## Mus musculus B-cell differentiation antigen CD72 (Cd72)

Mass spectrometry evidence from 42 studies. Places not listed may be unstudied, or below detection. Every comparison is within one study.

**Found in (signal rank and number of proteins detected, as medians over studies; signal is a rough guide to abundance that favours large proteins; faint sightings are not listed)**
- bone marrow pro/pre-B cells  #1600 of 4200 (1 study)
- bone marrow-derived macrophages  #1900 of 6200 (8 studies, middle half 1800 to 2300)
- B cells  #2100 of 6000 (3 studies, 1900 to 2400)
- cultured microglia  #2400 of 7000 (1 study)
- hematopoietic progenitor cells  #2400 of 6600 (1 study)
- spleen B cells  #2600 of 5900 (2 studies, 2300 to 2900)
- marginal zone B cells  #2500 of 4900 (1 study)
- splenic marginal zone B cells  #2500 of 4900 (1 study)
- RAW264.7 cells  #2700 of 5500 (2 studies, 2500 to 2900)
- J774A.1 cells  #3000 of 5900 (1 study)
- CD8+ T cells  #4000 of 7400 (2 studies, 3800 to 4200)
- spleen  #3700 of 6100 (7 studies, 2500 to 6300)
- preosteoclasts  #3600 of 5600 (1 study)
- activated B cells  #4300 of 7800 (2 studies, 3800 to 4800)
- BMA3.1A7 cells  #3800 of 5500 (1 study)
- gonadal white adipocytes  #5000 of 7600 (1 study)

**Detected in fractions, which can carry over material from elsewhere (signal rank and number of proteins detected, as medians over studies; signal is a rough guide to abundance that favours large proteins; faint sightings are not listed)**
- RAW264.7 cells, phagosomes  #450 of 2800 (1 study)

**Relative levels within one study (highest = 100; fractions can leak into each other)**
- cultured microglia 100, BV-2 cells 5

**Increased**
- splenic B cells from Cd23-cre mice activated for 24 h on CD40L-expressing feeder cells with IL-4; Eif4a1 knockout vs wild type: 1.8-fold (n=3)
- splenic follicular B cells from mice, sorted and activated in culture with anti-IgM and IL-4 for 24 h; Myc knockout vs control: 1.5-fold (n=3)
- B cells purified from lymph nodes of adult C57BL/6 mice; anti-IgM (40 h) vs naive: 1.5-fold (n=3)
- membrane fraction of bone marrow cells from INR leukemic mice cultured ex vivo; methyl beta-cyclodextrin (24 h) vs vehicle: 1.6-fold (n=3)
- cytoplasmic fraction of bone marrow cells from INR leukemic mice co-cultured with bone marrow endothelial cells; Compound 27 Elovl1 inhibitor (5 days) vs vehicle: 2.4-fold (n=3)
- membrane fraction of bone marrow cells from INR leukemic mice co-cultured with bone marrow endothelial cells; Compound 27 Elovl1 inhibitor (7 days) vs vehicle: 1.7-fold (n=3)
- immortalised bone marrow-derived macrophages (iBMDM) from mice, control sgRNA; LPS (12 h) vs untreated: 1.7-fold (n=4)
- liver of mice; CDAHFD vs regular chow: 2-fold (n=6)
- macrophages differentiated in culture from mouse Hoxb8 progenitors with M-CSF; poly(I:C) (10 µg/ml, 24 h) vs untrained: 2.2-fold (n=4)
- cultured primary mouse mast cells; IgE and IL-4 vs untreated: 1.8-fold (n=4)
- mouse MBEC4 brain microvascular endothelial cells; low arginine vs normal arginine medium, both with DMSO: 1.5-fold (n=3)
- phagosomes isolated from RAW264.7 mouse macrophages; IFN-γ activation vs resting: 2.4-fold (n=3)
- spleen of C57BL/6J mice; 4 weeks vs 1 week of age: 2.7-fold (n=10)

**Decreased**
- primary B cells from mouse lymph nodes, activated in culture; LPS + IL-4 stimulation vs naive: 1.8-fold (n=3)
- primary B cells from mouse lymph nodes; activated vs naive: 1.7-fold (n=3)
- CD19+ B cells sorted from lymph nodes of adult C57BL/6 mice; LPS and IL-4 (24 h) vs naive: 1.6-fold (n=3)
- splenic CD23+ B cells from mice, purified and stimulated in vitro; TLR9 ligand added vs none, in wild-type B cells stimulated with anti-IgM and anti-CD40: 1.5-fold (n=4)
- splenic CD23+ B cells from mice, purified and stimulated in vitro; TLR9 ligand added vs none, in Rock1 knockout B cells stimulated with anti-IgM and anti-CD40: 1.4-fold (n=4)
- B cells purified from lymph nodes of adult C57BL/6 mice; anti-CD40 + IL-4 (40 h) vs naive: 2.3-fold (n=3)
- B cells purified from lymph nodes of adult C57BL/6 mice; anti-IgM + anti-CD40 + IL-4 (40 h) vs naive: 1.5-fold (n=3)
- B cells purified from lymph nodes of adult C57BL/6 mice; anti-IgM + IL-4 (40 h) vs naive: 1.5-fold (n=3)
- bone marrow-derived macrophages differentiated in vitro with M-CSF from C57BL/6J mice; LPS plus dexamethasone vs LPS alone (24 h): 2.5-fold (n=4)
- sorted CD45-intermediate B220-intermediate IgM-negative pro- and pre-B cell precursors from bone marrow of mice; leukemia with homozygous mutant IL7R vs control pro/pre-B cells: 7.1-fold (n=3)
- CD8+ T cells from wild-type mice; CD3/CD28 stimulation for 48 h vs not stimulated, Foxk1 knockout: 2.6-fold (n=4)
- J774.2 mouse macrophage cells; Mycobacterium tuberculosis infection (MOI 5, 24 h) vs uninfected: 2.2-fold (n=3)
- Lin-negative leukemia stem cells sorted from spleens of leukemic mice; Slc6a6 (TauT) knockout vs wild type: 1.8-fold (n=5)
- cultured primary mouse mast cells; IgE, IL-4 and IL-33 vs untreated: 1.6-fold (n=4)
- mouse RAW264.7 macrophage cell line; IFN-γ and LPS (24 h) vs untreated: 3.9-fold (n=3, technical repeats)
- subcutaneous white adipose tissue of male C57BL/6J mice; cold (5 °C) vs thermoneutral (30 °C), 3 weeks: 1.9-fold (n=5)

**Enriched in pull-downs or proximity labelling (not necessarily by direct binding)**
- acyl-biotin exchange pull-downs from immortalized mouse bone marrow-derived macrophages; hydroxylamine-treated vs no-hydroxylamine control, untreated cells: quantified only in untreated HA+ (n=3)
- acyl-biotin exchange pull-downs from immortalized mouse bone marrow-derived macrophages; hydroxylamine-treated vs no-hydroxylamine control, LPS-stimulated cells: quantified only in LPS HA+ (n=3)
- neutravidin pull-downs from mouse J774A.1 macrophage cells; TGM4 pull-down vs control pull-down: quantified only in TGM4 (n=3)
- streptavidin pull-downs from mouse MuTuDC dendritic cells expressing TurboID-IRAP; biotin added vs no biotin, after yeast cell uptake: quantified only in with biotin (n=4)
- neutravidin pull-downs from mouse splenocytes; TGM4 pull-down vs control pull-down: quantified only in TGM4 (n=3)